Title: MRPS31 Small ribosomal subunit protein mS31, Homo sapiens [Q92665] (entries 1 to 252 of 758)

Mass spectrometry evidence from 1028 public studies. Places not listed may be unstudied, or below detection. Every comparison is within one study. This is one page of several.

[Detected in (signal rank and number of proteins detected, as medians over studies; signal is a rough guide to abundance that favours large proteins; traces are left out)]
- RCC4 cells	rank 370 of 6300 (1 study)
- VL-17A cells	rank 540 of 6100 (1 study)
- JJN-3 cells	rank 870 of 8400 (1 study)
- GSC456 glioblastoma stem cells	rank 790 of 7000 (1 study)
- KYSE-270 cells	rank 1100 of 8300 (1 study)
- pericytes (Homo sapiens with Severe acute respiratory syndrome coronavirus 2)	rank 950 of 6500 (1 study)
- pericytes (Homo sapiens with Human immunodeficiency virus 1 with Severe acute respiratory syndrome coronavirus 2)	rank 1000 of 6500 (1 study)
- HaCaT cells (Homo sapiens with Human alphaherpesvirus 1)	rank 1000 of 5800 (1 study)
- bile duct	rank 920 of 4600 (1 study)
- proximal tubular epithelial cells	rank 1100 of 6400 (1 study)
- stem cell-derived islets	rank 930 of 4700 (1 study)
- KMS-34 cells	rank 950 of 4700 (1 study)
- adipocytes	rank 810 of 3000 (1 study)
- MDA-MB-231-LM2 cells	rank 1100 of 5600 (1 study)
- KCNR cells	rank 1400 of 8700 (1 study)
- SW1463 cells	rank 1400 of 8600 (1 study)
- bone marrow plasma cells	rank 950 of 3900 (1 study)
- BE(2)-C cells	rank 1300 of 7400 (1 study)
- AMO-1 cells	rank 990 of 3900 (2 studies, 960 to 1000)
- right atrium	rank 1200 of 5200 (2 studies, 1100 to 1300)
- RC-K8 cells	rank 1400 of 7800 (1 study)
- iPSC-derived cardiomyocytes	rank 1300 of 6000 (7 studies, 700 to 2300)
- NCI-H929 cells	rank 1500 of 8500 (1 study)
- prostate tumor orthograft (Homo sapiens with Mus musculus)	rank 900 of 3000 (1 study)
- EBC-1 cells	rank 1200 of 5000 (2 studies, 1000 to 1300)
- MCF7 and T47D cells	rank 1400 of 7400 (1 study)
- cancer cell lines	rank 1400 of 6900 (2 studies, 1200 to 1500)
- pancreatic cancer cell lines	rank 990 of 3500 (1 study)
- SU.86.86 cells	rank 1500 of 7900 (1 study)
- SK-BR-3 cells	rank 1300 of 5600 (3 studies, 780 to 1700)
- urothelial cells (Homo sapiens with BK polyomavirus)	rank 1500 of 7500 (1 study)
- urothelial cells	rank 1500 of 7500 (1 study)
- 293T cells (Homo sapiens with Severe acute respiratory syndrome coronavirus 2)	rank 1500 of 7600 (1 study)
- pericytes	rank 1400 of 6500 (1 study)
- fibroblasts (Homo sapiens with Human betaherpesvirus 5)	rank 1400 of 6900 (1 study)
- PEO1 cells	rank 1400 of 6300 (1 study)
- 1BR3-hTERT cells	rank 1500 of 7400 (1 study)
- luminal progenitor cells	rank 1300 of 5800 (1 study)
- OKF6/TERT1 cells	rank 1100 of 4100 (1 study)
- OV231 cells	rank 1500 of 7200 (1 study)
- colorectal cancer organoids	rank 1400 of 6200 (3 studies, 1200 to 1600)
- Huh7 cells (Homo sapiens with MERS coronavirus)	rank 1500 of 6900 (1 study)
- induced hepatocytes	rank 1400 of 5900 (1 study)
- embryonic stem cells	rank 1500 of 7100 (6 studies, 810 to 2000)
- colon organoids	rank 1600 of 7500 (1 study)
- renal proximal tubular epithelial cells	rank 1600 of 7500 (1 study)
- B-ALL cells	rank 780 of 1800 (1 study)
- lymphoma cell lines	rank 1700 of 9100 (1 study)
- HEK293T cells (Homo sapiens with Severe acute respiratory syndrome coronavirus 2)	rank 1300 of 5200 (1 study)
- retinal pigment epithelium	rank 1500 of 7100 (1 study)
- BT-20 cells	rank 1400 of 6000 (2 studies, 1100 to 1800)
- heart left ventricle	rank 1200 of 4300 (4 studies, 720 to 2000)
- glioma stem cells	rank 1600 of 7000 (3 studies, 1300 to 2400)
- T-REx-293 cells	rank 1600 of 7100 (2 studies, 1500 to 1600)
- Mast97 cells	rank 1700 of 8700 (1 study)
- renal proximal tubular epithelial cells (Homo sapiens with BK polyomavirus)	rank 1600 of 7500 (1 study)
- MDA-MB-436 cells	rank 760 of 1600 (1 study)
- left ventricle	rank 1300 of 5000 (5 studies, 1100 to 2200)
- valve interstitial cells	rank 1600 of 7600 (1 study)
- BLM cells	rank 1700 of 7700 (1 study)
- limbal epithelial stem cells	rank 1200 of 4100 (1 study)
- ABC-1 cells	rank 1100 of 3300 (1 study)
- Ramos cells	rank 1400 of 5500 (4 studies, 1100 to 1900)
- MEG-01 cells	rank 1600 of 7300 (2 studies, 1500 to 1700)
- MDA-MB-468 cells	rank 1500 of 6200 (4 studies, 940 to 2600)
- naive pluripotent stem cells	rank 1300 of 4300 (1 study)
- SNU-C5 cells (Homo sapiens with Escherichia coli)	rank 1800 of 9100 (1 study)
- HL-60 cells	rank 1400 of 5500 (4 studies, 1100 to 2000)
- Caco-2 cells	rank 1400 of 5200 (5 studies, 1200 to 3300)
- LS1034 cells	rank 1700 of 7900 (1 study)
- A549 cells (Homo sapiens with Simian adenovirus Y25 with Severe acute respiratory syndrome coronavirus 2)	rank 1600 of 6400 (1 study)
- low-grade serous ovarian carcinoma cell lines	rank 1500 of 5500 (1 study)
- Huh7 cells	rank 1700 of 7300 (10 studies, middle half 1300 to 2400)
- MAST109 cells	rank 1900 of 8700 (1 study)
- NCI-H23 cells	rank 1600 of 6100 (2 studies, 690 to 2400)
- N/TERT-1 keratinocytes	rank 1700 of 6900 (1 study)
- LNCaP AI cells	rank 1600 of 6700 (1 study)
- glioblastoma primary cells	rank 1100 of 3200 (1 study)
- SW480 cells	rank 1700 of 6700 (8 studies, middle half 1500 to 2200)
- HaCaT cells	rank 1500 of 5800 (5 studies, 1000 to 2400)
- induced pluripotent stem cells	rank 1700 of 7300 (17 studies, middle half 1500 to 2100)
- T2 cells	rank 1400 of 4700 (1 study)
- gastric cancer cell lines	rank 1800 of 7500 (1 study)
- left atrium	rank 1500 of 5300 (1 study)
- RERF-LC-KJ cells	rank 1200 of 3300 (1 study)
- 293T cells	rank 1500 of 5400 (2 studies)
- BeWo b30 cells	rank 1300 of 4000 (1 study)
- SK-MEL-147 cells	rank 1900 of 8000 (1 study)
- T-ALL cells	rank 1400 of 4800 (2 studies, 1100 to 1800)
- lung	rank 1900 of 8800 (3 studies, 1700 to 5500)
- HEK293 Flp-In cells	rank 1900 of 8400 (1 study)
- hCMEC/D3 cells	rank 1500 of 5500 (2 studies, 810 to 2300)
- LS180 cells	rank 2200 of 11000 (1 study)
- NBL-S cells	rank 1300 of 3900 (1 study)
- induced neurons	rank 1700 of 6700 (4 studies, 1300 to 2200)
- neural stem cells	rank 1900 of 8400 (2 studies, 1700 to 2200)
- NALM-6 cells	rank 1900 of 8100 (1 study)
- Huh7 cells (Homo sapiens with Severe acute respiratory syndrome coronavirus 2)	rank 1600 of 5900 (2 studies, 1500 to 1700)
- intestinal epithelial cell monolayers	rank 1600 of 5500 (1 study)
- HCA2 fibroblasts	rank 940 of 2000 (1 study)
- prostate cancer cells	rank 2000 of 8400 (2 studies, 1600 to 2300)
- A549-ACE2 cells	rank 1600 of 5700 (3 studies, 960 to 2500)
- H4 neuroglioma cells	rank 1300 of 3500 (1 study)
- A549-hACE2 cells (Homo sapiens with Severe acute respiratory syndrome coronavirus 2)	rank 1800 of 6700 (1 study)
- A549-ACE2 cells (Homo sapiens with Severe acute respiratory syndrome coronavirus 2)	rank 1600 of 5700 (3 studies, 970 to 2100)
- enteroids	rank 1700 of 6300 (1 study)
- GP2d cells	rank 1700 of 6200 (1 study)
- colon goblet cells	rank 1800 of 6800 (1 study)
- colon cancer cells	rank 1700 of 6100 (1 study)
- HepG2 cells	rank 1700 of 6000 (20 studies, middle half 1400 to 1900)
- A549-hACE2 cells	rank 1800 of 6700 (1 study)
- SNU-C5 cells	rank 1900 of 8000 (1 study)
- QH cells	rank 1300 of 3500 (1 study)
- kidney tubular epithelial cells	rank 2100 of 9200 (1 study)
- NLF cells	rank 1300 of 3600 (1 study)
- OCI-Ly1 cells	rank 2000 of 7900 (1 study)
- D283 Med cells	rank 2200 of 9600 (1 study)
- MKN45 cells	rank 1100 of 2400 (1 study)
- HCT116 cells	rank 1700 of 5600 (30 studies, middle half 1300 to 2100)
- trophoblast stem cells	rank 1600 of 5200 (2 studies, 1500 to 1700)
- SH-SY5Y cells	rank 1900 of 7500 (13 studies, middle half 1700 to 2500)
- MOLT-4 cells	rank 1700 of 5600 (2 studies, 1600 to 1700)
- heart	rank 1400 of 4200 (3 studies, 1300 to 2000)
- MRC-5 cells	rank 1700 of 5900 (1 study)
- SEM cells	rank 2000 of 8100 (1 study)
- PLB-985 cells	rank 1700 of 5900 (1 study)
- A549 cells (Homo sapiens with Human adenovirus C serotype 5)	rank 1700 of 5600 (1 study)
- kidney tubulointerstitium	rank 1900 of 6800 (1 study)
- iPSC-derived midbrain dopaminergic neurons	rank 1900 of 6800 (2 studies, 710 to 3000)
- HMC3 cells	rank 2000 of 8100 (2 studies, 1900 to 2200)
- A549 cells	rank 1800 of 6300 (26 studies, middle half 1600 to 2200)
- SUM159PT cells	rank 1700 of 5600 (6 studies, 930 to 3600)
- HEK293T cells	rank 1700 of 5300 (45 studies, middle half 1300 to 2000)
- iPSC-derived astrocytes (Homo sapiens with JC polyomavirus)	rank 2000 of 7600 (1 study)
- LP-1 cells	rank 2100 of 8100 (1 study)
- breast tumor	rank 1700 of 5700 (2 studies, 840 to 2600)
- glioblastoma cells	rank 2000 of 7200 (3 studies, 1300 to 2200)
- neural progenitor cells	rank 2000 of 7300 (3 studies, 1800 to 3000)
- RT-112 cells	rank 1200 of 2600 (1 study)
- giant cell tumor of bone cells	rank 2000 of 7000 (1 study)
- BT12 cells	rank 1100 of 2400 (1 study)
- left ventricle myocardium	rank 1200 of 2700 (2 studies, 910 to 1500)
- articular chondrocytes	rank 2000 of 7200 (1 study)
- MCF10A cells	rank 1800 of 5600 (9 studies, middle half 1400 to 2200)
- MNT-1 cells	rank 1800 of 5800 (2 studies, 800 to 2800)
- H460 cells	rank 1600 of 4800 (2 studies, 1200 to 2000)
- lung microvascular endothelial cells	rank 1600 of 4600 (1 study)
- iPSC-derived cardiac cells	rank 1900 of 6800 (1 study)
- TT cells	rank 2100 of 8100 (1 study)
- Flp-In T-REx 293 cells	rank 2200 of 8300 (1 study)
- Huh7 cells (Homo sapiens with SARS coronavirus)	rank 1900 of 6500 (1 study)
- Calu-3 cells	rank 2000 of 7400 (2 studies, 1700 to 2400)
- OE19 cells	rank 1400 of 3200 (1 study)
- A431 cells	rank 2100 of 7900 (3 studies, 1800 to 2200)
- glioblastoma stem cells	rank 1300 of 2900 (2 studies, 930 to 1700)
- differentiated neurons	rank 1400 of 3200 (1 study)
- granulosa cells	rank 1500 of 4000 (2 studies, 1400 to 1600)
- ME-1 cells	rank 1800 of 5800 (1 study)
- HAP1 cells	rank 2000 of 7100 (11 studies, middle half 1600 to 2100)
- iPSC-derived cortical neurons	rank 1600 of 4600 (1 study)
- H1299 cells	rank 2000 of 7300 (3 studies, 1800 to 2100)
- interventricular septum	rank 1800 of 5400 (1 study)
- RH36 cells	rank 1600 of 4300 (1 study)
- iPSC-derived neuronal cells	rank 2100 of 7600 (1 study)
- Ewing sarcoma xenograft tumors (Homo sapiens with Mus musculus)	rank 1800 of 5600 (1 study)
- Jurkat cells	rank 1900 of 6200 (17 studies, middle half 1600 to 2300)
- UM-UC-3 cells	rank 1600 of 4100 (2 studies, 1200 to 1900)
- Calu-3 cells (Homo sapiens with Severe acute respiratory syndrome coronavirus 2)	rank 2100 of 7400 (3 studies, 1900 to 2600)
- BT-549 cells	rank 2000 of 7000 (3 studies, 1500 to 2200)
- lymphoblastoid cells	rank 1500 of 3600 (2 studies, 1300 to 1600)
- JSQ-3 cells	rank 1400 of 3300 (1 study)
- HEK293 cells	rank 1900 of 6000 (47 studies, middle half 1600 to 2200)
- MRC-5 cells (Homo sapiens with Simian adenovirus Y25 with Severe acute respiratory syndrome coronavirus 2)	rank 1900 of 5900 (1 study)
- amniotic fluid cells	rank 1300 of 2700 (1 study)
- C3A cells	rank 1400 of 3400 (1 study)
- fibroblasts (Homo sapiens with human cytomegalovirus)	rank 2000 of 6600 (1 study)
- urothelial tumoroids	rank 1500 of 3800 (1 study)
- MO3.13 cells	rank 1400 of 3200 (1 study)
- KG-1 cells	rank 1900 of 6000 (1 study)
- bladder cancer cell lines	rank 1700 of 4900 (1 study)
- K562 cells	rank 1900 of 6000 (22 studies, middle half 1700 to 2200)
- CuFi-5 cells	rank 1500 of 3700 (1 study)
- RD cells	rank 2200 of 7700 (2 studies, 2000 to 2400)
- 22Rv1 cells	rank 1800 of 5100 (9 studies, middle half 1200 to 1900)
- HepAD38 cells	rank 1600 of 4400 (1 study)
- CD34+ hematopoietic stem/progenitor cells	rank 2100 of 7000 (1 study)
- mobilized peripheral blood CD34+ cells	rank 2300 of 8300 (1 study)
- SIG-M5 cells	rank 1900 of 5800 (1 study)
- NB1 cells	rank 2300 of 8300 (2 studies, 1900 to 2700)
- MOLM-13 cells	rank 1700 of 4800 (4 studies, 1300 to 2200)
- coronary artery endothelial cells	rank 1700 of 4700 (3 studies, 1300 to 2500)
- stem cell-derived cerebral organoids	rank 1900 of 5600 (1 study)
- HFFF-TERT fibroblasts (Homo sapiens with human cytomegalovirus)	rank 1900 of 5800 (1 study)
- PC-3 cells	rank 2000 of 6400 (9 studies, middle half 1700 to 2700)
- ML-2 cells	rank 1900 of 5800 (1 study)
- AML cells	rank 1900 of 5800 (4 studies, 580 to 2300)
- VM-Cub-1 cells	rank 1200 of 2400 (1 study)
- right atrial appendage	rank 1600 of 3900 (1 study)
- HMy2.C1R cells	rank 2200 of 7700 (1 study)
- Merkel cell carcinoma xenograft tumor (Homo sapiens with Mus musculus)	rank 2600 of 11000 (1 study)
- T47D cells	rank 1700 of 4300 (8 studies, middle half 1400 to 1700)
- cancer-associated fibroblasts	rank 2100 of 6700 (2 studies, 1600 to 2600)
- OMM2.3 cells	rank 1500 of 3300 (1 study)
- A549 cells (Homo sapiens with Influenza A virus)	rank 2100 of 7100 (4 studies, 1900 to 2300)
- SD-1 cells	rank 1900 of 5700 (1 study)
- SK-MEL-2 cells	rank 2100 of 6600 (1 study)
- HSMM-C3 cells	rank 1600 of 4100 (1 study)
- ERα-CALUX cells	rank 1800 of 4700 (1 study)
- cultured cancer cells	rank 2300 of 8300 (1 study)
- differentiated neural progenitor cells	rank 2000 of 5900 (1 study)
- trophectoderm-like cells	rank 2400 of 8600 (1 study)
- A431/CCKBR cells	rank 1500 of 3500 (1 study)
- HT-1080 cells	rank 1800 of 5000 (5 studies, 1400 to 2700)
- acute myeloid leukemia cells	rank 1700 of 4300 (1 study)
- iPSC-derived neural cells	rank 2400 of 8300 (1 study)
- NCI-H660 cells	rank 2500 of 9500 (1 study)
- OV81.2 cells	rank 2200 of 7200 (1 study)
- prefrontal cortex	rank 2400 of 8500 (1 study)
- leukemic stem/progenitor cells	rank 2300 of 7800 (1 study)
- OVCAR-3 cells	rank 2400 of 8700 (2 studies, 2000 to 2900)
- breast	rank 2000 of 5900 (1 study)
- SK-N-BE(2) cells	rank 2100 of 6600 (2 studies, 2000 to 2200)
- HFFF-TERT fibroblasts	rank 2200 of 6900 (2 studies, 1900 to 2500)
- fibroblasts	rank 2200 of 7000 (4 studies, 1800 to 2900)
- metastatic pancreatic ductal adenocarcinoma tumor	rank 2200 of 7000 (1 study)
- BT-474 cells	rank 2000 of 5800 (4 studies, 840 to 4000)
- endometrium	rank 1700 of 4000 (1 study)
- TEX cells	rank 2200 of 6800 (1 study)
- RD cells (Homo sapiens with Enterovirus A71)	rank 1400 of 2600 (1 study)
- iPS cells	rank 1600 of 3800 (4 studies, 1200 to 2300)
- Hs 578T cells	rank 2000 of 5600 (2 studies, 1600 to 2400)
- prostate cancer organoids	rank 2200 of 7100 (1 study)
- HBLAK cells	rank 1300 of 2400 (1 study)
- SaOS-2 cells	rank 2000 of 5400 (2 studies, 1200 to 2700)
- iPSC-derived astrocytes	rank 2200 of 6800 (4 studies, 870 to 3200)
- KBM-7 cells	rank 2300 of 7500 (1 study)
- Flp-In 293 cells	rank 2300 of 7700 (1 study)
- TIG-3 cells	rank 2200 of 6700 (1 study)
- skeletal muscle fibers	rank 1200 of 2100 (2 studies, 1100 to 1400)
- HUVEC	rank 2100 of 6300 (6 studies, 730 to 4100)
- LNCaP cells	rank 2100 of 6100 (6 studies, 1400 to 3300)
- embryoid bodies	rank 2300 of 7200 (1 study)
- A549 cells (Homo sapiens with Severe acute respiratory syndrome coronavirus 2)	rank 1800 of 4500 (3 studies, 1500 to 1900)
- SW1990 cells	rank 2300 of 7000 (1 study)
- endothelial cells	rank 1800 of 4300 (1 study)
- neuroepithelial stem cells	rank 1500 of 3200 (1 study)
- OCI-AML5 cells	rank 2100 of 5900 (1 study)
- RPMI-8226 cells	rank 2100 of 6200 (2 studies, 2100 to 2200)
- SW480 and SW620 cells	rank 1600 of 3700 (1 study)
- urothelial tumor cells	rank 1700 of 3700 (1 study)
- HFFF-TERT fibroblasts (Homo sapiens with Vaccinia virus)	rank 2300 of 6900 (2 studies, 2100 to 2500)
- pancreatic neuroendocrine neoplasm	rank 2300 of 7000 (1 study)